# Man2a1 Alpha-mannosidase 2 in Rattus norvegicus

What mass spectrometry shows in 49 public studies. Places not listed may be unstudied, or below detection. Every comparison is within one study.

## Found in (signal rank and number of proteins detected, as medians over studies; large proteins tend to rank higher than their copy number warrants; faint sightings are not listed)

- biotube graft | rank 260 of 1600 (1 study)
- thymus | rank 420 of 3800 (1 study)
- bone marrow mesenchymal stromal cells | rank 950 of 7300 (1 study)
- cardiac fibroblasts | rank 600 of 2800 (1 study)
- Sertoli cells | rank 790 of 4400 (1 study)
- astrocytes | rank 770 of 3700 (1 study)
- cardiomyocyte-neuron co-culture | rank 640 of 2500 (1 study)
- primitive heart tube | rank 1100 of 7100 (1 study)
- cultured neuronal cells | rank 1100 of 6300 (1 study)
- INS-1E cells | rank 1300 of 6300 (2 studies, 1200 to 1400)
- NR8383 macrophages | rank 680 of 1300 (1 study)
- ovary | rank 930 of 2400 (1 study)
- cardiomyocytes | rank 1200 of 4200 (2 studies, 920 to 1600)
- liver | rank 1300 of 3300 (12 studies, middle half 1100 to 1500)
- heart primordium | rank 2000 of 7200 (1 study)
- INS-1 832/13 cells | rank 1400 of 3200 (1 study)
- urine | rank 1100 of 1900 (1 study)
- kidney | rank 2000 of 5100 (5 studies, 1700 to 2600)
- prostate | rank 2000 of 3900 (1 study)
- lung | rank 2300 of 5100 (3 studies, 1500 to 2400)
- testis | rank 1800 of 2900 (3 studies, 1500 to 2800)
- NR8383 cells | rank 2000 of 3600 (2 studies, 840 to 3300)
- spinal cord | rank 2900 of 6900 (2 studies, 2700 to 3200)
- RCS cells | rank 2100 of 3400 (1 study)
- kidney tubules | rank 2800 of 5900 (1 study)
- submandibular gland | rank 2600 of 4700 (1 study)
- right atrium | rank 2900 of 5700 (1 study)
- left atrium | rank 3100 of 5600 (1 study)
- spermatocytes | rank 2800 of 4300 (1 study)
- glomerulus | rank 3400 of 6200 (1 study)
- neurointermediate lobe of pituitary | rank 3800 of 7300 (2 studies, 2800 to 4800)
- left ventricle | rank 3300 of 5400 (1 study)
- atrial cardiomyocytes | rank 3000 of 4400 (1 study)
- INS-1 cells | rank 3300 of 5000 (1 study)

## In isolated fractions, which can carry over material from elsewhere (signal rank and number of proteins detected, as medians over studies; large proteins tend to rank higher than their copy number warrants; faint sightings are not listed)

- L6 myoblasts, membranes | rank 41 of 6200 (1 study)
- cultured neuronal cells, culture medium | rank 270 of 2900 (1 study)
- PC12 cells, culture medium | rank 240 of 1900 (1 study)
- INS-1E cells, membranes | rank 660 of 9300 (1 study)
- liver, microsomes | rank 1000 of 5400 (1 study)
- INS-1E cells, nucleus | rank 1400 of 9300 (1 study)

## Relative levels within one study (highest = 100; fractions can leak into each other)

- fractions of INS-1E cells: membranes 100, nucleus 54, whole 43, cytoplasm 4

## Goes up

- neonatal rat ventricular myocytes in culture | Tbx18 transduction vs GFP transduction | 1.5× (n=5)
- rat primary oligodendrocyte precursor cells differentiated into oligodendrocytes in culture for 72 h after siRNA electroporation | Fbxw7 siRNA knockdown vs non-targeting control siRNA | 1.4× (n=5)
- spinal cord of adult Sprague-Dawley rats | cryoapplication spinal cord injury site vs intact (15 h) | 1.8× (n=2)

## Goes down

- angiotumoroids of primary rat breast tumor cells co-cultured with adipose-derived microvascular fragments in low-attachment culture vs spheroids of primary rat breast tumor cells grown in low-attachment culture | angiotumoroid (tumor cells plus microvascular fragments) vs tumor cell spheroid | 1.9× (n=4)
- membrane-enriched fraction of rat L6 myoblast cell line differentiated into myotubes | 3 days of differentiation vs undifferentiated myoblasts | 2.1× (n=3)
- membrane-enriched fraction of rat L6 myoblast cell line differentiated into myotubes | 7-day myotubes vs undifferentiated myoblasts | 3.8× (n=3)
- rat alveolar macrophage NR8383 cells | iE-DAP (24 h) vs untreated | 1.9× (n=4)

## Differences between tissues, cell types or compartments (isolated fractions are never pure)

- Rattus norvegicus | cardiac fibroblasts vs cardiomyocytes | 1.6× higher (n=3)
- Rattus norvegicus INS-1E cells | cytoplasm vs total lysate | 20× lower (n=3)
- Rattus norvegicus INS-1E cells | membrane fraction vs total lysate | 1.9× higher (n=3)
- Rattus norvegicus | testis vs liver, both fresh frozen | 2.2× lower (n=4)